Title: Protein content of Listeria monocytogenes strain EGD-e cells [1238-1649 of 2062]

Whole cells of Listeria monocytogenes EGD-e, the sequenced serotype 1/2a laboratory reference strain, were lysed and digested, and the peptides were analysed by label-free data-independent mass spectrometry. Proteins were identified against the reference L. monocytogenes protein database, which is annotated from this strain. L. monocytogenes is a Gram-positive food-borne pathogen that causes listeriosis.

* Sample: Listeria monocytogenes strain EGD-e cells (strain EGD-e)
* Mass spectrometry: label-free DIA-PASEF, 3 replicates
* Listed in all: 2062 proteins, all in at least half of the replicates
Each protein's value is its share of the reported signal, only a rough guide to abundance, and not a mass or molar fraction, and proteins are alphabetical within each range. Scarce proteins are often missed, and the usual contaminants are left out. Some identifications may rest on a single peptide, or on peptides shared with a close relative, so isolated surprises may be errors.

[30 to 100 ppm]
Acetate kinase 2 (ackA2); Adenine deaminase (ade); Alanine racemase (alr); Argininosuccinate lyase (argH); Shikimate kinase (aroK); ATP synthase subunit a (atpB); Transcription antiterminator (bvrA); BvrC protein (bvrC); Probable cadmium-transporting ATPase (cadA); Phosphatidate cytidylyltransferase (cdsA); Chemotaxis protein CheA (cheA); Pantothenate kinase (coaA); Dephospho-CoA kinase (coaE); NAD-dependent protein deacetylase (cobB); Serine acetyltransferase (cysE); Diadenylate cyclase (dacA); Replicative DNA helicase (dnaC); D-aminoacyl-tRNA deacylase (dtd); 1-deoxy-D-xylulose-5-phosphate synthase (dxs); Fructose-1,6-bisphosphatase class 3 (fbp); Flagellin (flaA).
2-amino-4-hydroxy-6-hydroxymethyldihydropteridine diphosphokinase (folK); Aspartyl/glutamyl-tRNA(Asn/Gln) amidotransferase subunit C (gatC); Transcription activator of glutamate synthase operon GltC (gltC); Hemin/hemoglobin-binding protein 1 (hbp1); Heme chaperone HemW (hemN); GTPase HflX (hflX); Protease HtpX homolog (htpX); Acetolactate synthase (ilvB); Ketol-acid reductoisomerase (NADP(+)) (ilvC); Dihydroxy-acid dehydratase (ilvD); 2-C-methyl-D-erythritol 2,4-cyclodiphosphate synthase (ispF); 4-hydroxy-3-methylbut-2-en-1-yl diphosphate synthase (flavodoxin) (ispG); 3-isopropylmalate dehydratase small subunit (leuD); Phosphatidylglycerol--prolipoprotein diacylglyceryl transferase (lgt); Signal transduction histidine-protein kinase ArlS (lisK); Lmo0027 protein (lmo0027); Lmo0050 protein (lmo0050); Lmo0051 protein (lmo0051); methylated-DNA--[protein]-cysteine S-methyltransferase (lmo0076); Lmo0077 protein (lmo0077); Lmo0080 protein (lmo0080).
Lmo0083 protein (lmo0083); Lmo0102 protein (lmo0102); Lmo0110 protein (lmo0110); Lmo0111 protein (lmo0111); Lmo0113 protein (lmo0113); Lmo0114 protein (lmo0114); Lmo0161 protein (lmo0161); UPF0213 protein lmo0166 (lmo0166); Lmo0178 protein (lmo0178); Lmo0180 protein (lmo0180); Lmo0181 protein (lmo0181); Lmo0182 protein (lmo0182); Lmo0183 protein (lmo0183); Carbohydrate deacetylase (lmo0191); Lmo0192 protein (lmo0192); Uncharacterized protein Lmo0209 (lmo0209); Transcriptional regulator CtsR (lmo0229); Lmo0255 protein (lmo0255); Lmo0256 protein (lmo0256); 3'-phosphate/5'-hydroxy nucleic acid ligase (lmo0257); Probable succinyl-diaminopimelate desuccinylase (lmo0265).
Lmo0286 protein (lmo0286); Lmo0302 protein (lmo0302); Lmo0304 protein (lmo0304); Lmo0323 protein (lmo0323); Lmo0341 protein (lmo0341); Lmo0344 protein (lmo0344); phosphoenolpyruvate--glycerone phosphotransferase (lmo0348); Uncharacterized Nudix hydrolase lmo0368 (lmo0368); Lmo0371 protein (lmo0371); Lmo0374 protein (lmo0374); Lmo0382 protein (lmo0382); Lmo0397 protein (lmo0397); Lmo0399 protein (lmo0399); Lmo0402 protein (lmo0402); Lmo0422 protein (lmo0422); Lmo0423 protein (lmo0423); Lmo0430 protein (lmo0430); Lmo0449 protein (lmo0449); Lmo0451 protein (lmo0451); Lmo0452 protein (lmo0452); Lmo0458 protein (lmo0458).
Lmo0474 protein (lmo0474); Lmo0476 protein (lmo0476); Putative secreted protein (lmo0479); Lmo0480 protein (lmo0480); Lmo0492 protein (lmo0492); Lmo0510 protein (lmo0510); Lmo0511 protein (lmo0511); Lmo0515 protein (lmo0515); Lmo0516 protein (lmo0516); Lmo0520 protein (lmo0520); Lmo0522 protein (lmo0522); Lmo0537 protein (lmo0537); Lmo0538 protein (lmo0538); Lmo0541 protein (lmo0541); Lmo0547 protein (lmo0547); Lmo0572 protein (lmo0572); Putative conserved membrane protein (lmo0578); Deoxyribodipyrimidine photo-lyase (lmo0588); Lmo0597 protein (lmo0597); Lmo0599 protein (lmo0599); Lmo0608 protein (lmo0608).
Lmo0614 protein (lmo0614); mitogen-activated protein kinase kinase (lmo0618); Lmo0624 protein (lmo0624); Lmo0625 protein (lmo0625); Lmo0635 protein (lmo0635); Lmo0636 protein (lmo0636); Lmo0650 protein (lmo0650); Lmo0651 protein (lmo0651); Lmo0667 protein (lmo0667); Lmo0720 protein (lmo0720); Lmo0734 protein (lmo0734); Ribulose-phosphate 3-epimerase (lmo0735); Lmo0737 protein (lmo0737); Lmo0739 protein (lmo0739); Lmo0753 protein (lmo0753); Lmo0755 protein (lmo0755); Lmo0760 protein (lmo0760); Lmo0775 protein (lmo0775); UPF0266 membrane protein lmo0779 (lmo0779); Lmo0789 protein (lmo0789); Lmo0794 protein (lmo0794).
Lmo0797 protein (lmo0797); Lmo0798 protein (lmo0798); Lmo0800 protein (lmo0800); Lmo0806 protein (lmo0806); Lmo0810 protein (lmo0810); Lmo0815 protein (lmo0815); Lmo0819 protein (lmo0819); Lmo0820 protein (lmo0820); Lmo0821 protein (lmo0821); Lmo0822 protein (lmo0822); Lmo0824 protein (lmo0824); Putative peptidoglycan bound protein (LPXTG motif) (lmo0842); Lmo0846 protein (lmo0846); Lmo0852 protein (lmo0852); Lmo0859 protein (lmo0859); mRNA interferase (lmo0888); Lmo0897 protein (lmo0897); Lmo0905 protein (lmo0905); Lmo0908 protein (lmo0908); Lmo0909 protein (lmo0909); Lmo0919 protein (lmo0919).
Putative tRNA (cytidine(34)-2'-O)-methyltransferase (lmo0935); Lmo0936 protein (lmo0936); Lmo0944 protein (lmo0944); Lmo0954 protein (lmo0954); Lmo0958 protein (lmo0958); Lmo0960 protein (lmo0960); Lmo0981 protein (lmo0981); Lmo0989 protein (lmo0989); Lmo1001 protein (lmo1001); Lmo1020 protein (lmo1020); Lmo1025 protein (lmo1025); Lmo1026 protein (lmo1026); Lmo1033 protein (lmo1033); Lmo1036 protein (lmo1036); Lmo1039 protein (lmo1039); Lmo1041 protein (lmo1041); Molybdenum cofactor biosynthesis protein B (lmo1048); Lmo1050 protein (lmo1050); Lmo1056 protein (lmo1056); Lmo1064 protein (lmo1064); Lmo1069 protein (lmo1069).
Transport permease protein (lmo1074); Lmo1085 protein (lmo1085); Lmo1090 protein (lmo1090); Lmo1118 protein (lmo1118); Lmo1121 protein (lmo1121); Lmo1127 protein (lmo1127); Lmo1162 protein (lmo1162); histidine kinase (lmo1173); Corrinoid adenosyltransferase (lmo1209); Lmo1214 protein (lmo1214); Lmo1217 protein (lmo1217); Lmo1220 protein (lmo1220); Lmo1223 protein (lmo1223); Lmo1225 protein (lmo1225); Lmo1241 protein (lmo1241); Lmo1248 protein (lmo1248); Lmo1251 protein (lmo1251); Lmo1252 protein (lmo1252); Lmo1258 protein (lmo1258); Lmo1261 protein (lmo1261); Lmo1266 protein (lmo1266).
Signal peptidase I (lmo1270); Signal peptidase I (lmo1271); Lmo1292 protein (lmo1292); Lmo1309 protein (lmo1309); Lmo1337 protein (lmo1337); Lmo1353 protein (lmo1353); Lmo1358 protein (lmo1358); Farnesyl diphosphate synthase (lmo1363); Dihydrolipoamide acetyltransferase component of pyruvate dehydrogenase complex (lmo1374); Lmo1375 protein (lmo1375); Lmo1394 protein (lmo1394); Lmo1400 protein (lmo1400); Glycerol uptake operon antiterminator regulatory protein (lmo1405); Lmo1430 protein (lmo1430); Lmo1477 protein (lmo1477); Lmo1485 protein (lmo1485); bis(5'-nucleosyl)-tetraphosphatase (symmetrical) (lmo1487); Lmo1507 protein (lmo1507); histidine kinase (lmo1508); Lmo1510 protein (lmo1510); Lmo1539 protein (lmo1539).
UPF0173 metal-dependent hydrolase lmo1577 (lmo1577); Lmo1584 protein (lmo1584); Lmo1585 protein (lmo1585); Lmo1606 protein (lmo1606); Lmo1609 protein (lmo1609); Lmo1652 protein (lmo1652); Lmo1669 protein (lmo1669); Lmo1678 protein (lmo1678); cysteine-S-conjugate beta-lyase (lmo1679); Lmo1680 protein (lmo1680); Lmo1697 protein (lmo1697); Lmo1698 protein (lmo1698); Lmo1701 protein (lmo1701); Lmo1704 protein (lmo1704); Lmo1705 protein (lmo1705); Lmo1715 protein (lmo1715); Lmo1718 protein (lmo1718); Lmo1725 protein (lmo1725); beta-glucosidase (lmo1729); Lmo1746 protein (lmo1746); Lmo1790 protein (lmo1790).
Lmo1794 protein (lmo1794); Lmo1795 protein (lmo1795); ATP-dependent DNA helicase RecG (lmo1811); Copper chaperone CopZ (lmo1852); Lmo1868 protein (lmo1868); Dihydrofolate reductase (lmo1873); Lmo1880 protein (lmo1880); Lmo1890 protein (lmo1890); Lmo1893 protein (lmo1893); Lmo1914 protein (lmo1914); Lmo1915 protein (lmo1915); chorismate mutase (lmo1926); Lmo1959 protein (lmo1959); Lmo1962 protein (lmo1962); Lmo1982 protein (lmo1982); Alpha-acetolactate decarboxylase (lmo1992); Lmo1994 protein (lmo1994); Lmo1999 protein (lmo1999); Lmo2002 protein (lmo2002); Lmo2003 protein (lmo2003); Lmo2004 protein (lmo2004).
Pyridoxal phosphate homeostasis protein (lmo2031); Lmo2056 protein (lmo2056); Lmo2061 protein (lmo2061); Lmo2074 protein (lmo2074); tRNA threonylcarbamoyladenosine biosynthesis protein TsaE (lmo2078); Lmo2080 protein (lmo2080); Lmo2100 protein (lmo2100); Lmo2106 protein (lmo2106); Lmo2108 protein (lmo2108); Lmo2109 protein (lmo2109); Lmo2112 protein (lmo2112); Lmo2115 protein (lmo2115); Lmo2117 protein (lmo2117); Maltodextrin-binding protein (lmo2125); Lmo2128 protein (lmo2128); Lmo2133 protein (lmo2133); Lmo2139 protein (lmo2139); Lmo2141 protein (lmo2141); Lmo2142 protein (lmo2142); Lmo2143 protein (lmo2143); Lmo2144 protein (lmo2144).
Lmo2146 protein (lmo2146); Lmo2159 protein (lmo2159); Lmo2163 protein (lmo2163); Lmo2173 protein (lmo2173); Lmo2174 protein (lmo2174); Heme-degrading monooxygenase (lmo2213); Lmo2214 protein (lmo2214); Lmo2215 protein (lmo2215); Lmo2222 protein (lmo2222); Lmo2235 protein (lmo2235); Lmo2239 protein (lmo2239); Pseudouridine synthase (lmo2244); Lmo2249 protein (lmo2249); Lmo2251 protein (lmo2251); Lmo2259 protein (lmo2259); Lmo2271 protein (lmo2271); Lmo2272 protein (lmo2272); Lmo2276 protein (lmo2276); Protein gp23 (lmo2280); Protein gp19 (lmo2284); Protein gp17 (lmo2286).
Putative tape-measure (lmo2287); Protein gp14 (lmo2289); Lmo2310 protein (lmo2310); Lmo2314 protein (lmo2314); Lmo2317 protein (lmo2317); Lmo2321 protein (lmo2321); Lmo2326 protein (lmo2326); Lmo2327 protein (lmo2327); Lmo2330 protein (lmo2330); Lmo2343 protein (lmo2343); Lmo2353 protein (lmo2353); Lmo2355 protein (lmo2355); Lmo2359 protein (lmo2359); Lmo2365 protein (lmo2365); Lmo2366 protein (lmo2366); Lmo2373 protein (lmo2373); Lmo2383 protein (lmo2383); Lmo2385 protein (lmo2385); Lmo2386 protein (lmo2386); Lmo2388 protein (lmo2388); Lmo2418 protein (lmo2418).
Lmo2432 protein (lmo2432); Lmo2447 protein (lmo2447); Lmo2463 protein (lmo2463); Lmo2464 protein (lmo2464); Gluconeogenesis factor (lmo2473); Aldose 1-epimerase (lmo2476); Lmo2479 protein (lmo2479); Phosphate-specific transport system accessory protein PhoU (lmo2494); Lmo2502 protein (lmo2502); Lmo2522 protein (lmo2522); Threonylcarbamoyl-AMP synthase (lmo2541); Lmo2555 protein (lmo2555); Probable tautomerase lmo2564 (lmo2564); Lmo2565 protein (lmo2565); nicotinamidase (lmo2571); Zinc-type alcohol dehydrogenase-like protein (lmo2573); Putative hemin transport system permease protein HrtB (lmo2581); Heme response regulator HssR (lmo2583); Lmo2589 protein (lmo2589); Lmo2604 protein (lmo2604); Lmo2635 protein (lmo2635).
Lmo2642 protein (lmo2642); Lmo2643 protein (lmo2643); Lmo2650 protein (lmo2650); Lmo2652 protein (lmo2652); Lmo2662 protein (lmo2662); Lmo2663 protein (lmo2663); Lmo2664 protein (lmo2664); Lmo2671 protein (lmo2671); Lmo2673 protein (lmo2673); Lmo2677 protein (lmo2677); Permease IIC component (lmo2684); Lmo2698 protein (lmo2698); Lmo2712 protein (lmo2712); Lmo2727 protein (lmo2727); Lmo2728 protein (lmo2728); Lmo2730 protein (lmo2730); Lmo2732 protein (lmo2732); Lmo2737 protein (lmo2737); Lmo2742 protein (lmo2742); Lmo2746 protein (lmo2746); Lmo2750 protein (lmo2750).
Lmo2755 protein (lmo2755); DNA helicase RecQ (lmo2757); Permease IIC component (lmo2763); Lmo2769 protein (lmo2769); Lmo2773 protein (lmo2773); Lmo2815 protein (lmo2815); Lmo2823 protein (lmo2823); Lmo2827 protein (lmo2827); Lmo2828 protein (lmo2828); Beta-phosphoglucomutase (lmo2831); Lmo2836 protein (lmo2836); Lmo2839 protein (lmo2839); Catabolite control protein A (lmo2842); Lmo2843 protein (lmo2843); Lmo2852 protein (lmo2852); Uncharacterized protein (lmo2857); Protein-arginine kinase (mcsB); 2-succinylbenzoate--CoA ligase (menE); Putative 2-succinyl-6-hydroxy-2,4-cyclohexadiene-1-carboxylate synthase (menH); Methionine import ATP-binding protein MetN 1 (metN1); tRNA dimethylallyltransferase (miaA).
Cyclic pyranopterin monophosphate synthase (moaC); Transcriptional regulator MraZ (mraZ); Quinolinate synthase (nadA); Probable nicotinate-nucleotide pyrophosphorylase [carboxylating] (nadC); ADP-dependent (S)-NAD(P)H-hydrate dehydratase (nnrD); Transcription antitermination protein NusB (nusB); Phospholipase C (plcB); Spermidine/putrescine import ATP-binding protein PotA (potA); Ribosomal protein L11 methyltransferase (prmA); N5-carboxyaminoimidazole ribonucleotide mutase (purE); Dihydroorotate dehydrogenase B (NAD(+)), electron transfer subunit (pyrK); Epoxyqueuosine reductase (queG); DNA replication and repair protein RecF (recF); RecS protein (recS); Regulatory protein RecX (recX); Ribulose-phosphate 3-epimerase (rpe); Ribose-5-phosphate isomerase A (rpiA); Small ribosomal subunit protein uS14A (rpsN); RsbT protein (rsbT); Small ribosomal subunit biogenesis GTPase RsgA 2 (rsgA2); Ribosomal RNA small subunit methyltransferase I (rsmI).
Holliday junction branch migration complex subunit RuvA (ruvA); Holliday junction branch migration complex subunit RuvB (ruvB); Segregation and condensation protein A (scpA); RNA polymerase sigma-30 factor (Sigma-H) (sigH); tRNA-specific adenosine deaminase (tadA); tRNA uridine(34) hydroxylase (trhO); tRNA 5-hydroxyuridine methyltransferase (trmR); Tryptophan synthase beta chain (trpB); Indole-3-glycerol phosphate synthase (trpC); Anthranilate synthase component 1 (trpE); Uridine kinase (udk); Replication initiation control protein YabA (yabA); Zinc uptake system ATP-binding protein ZurA (zurA).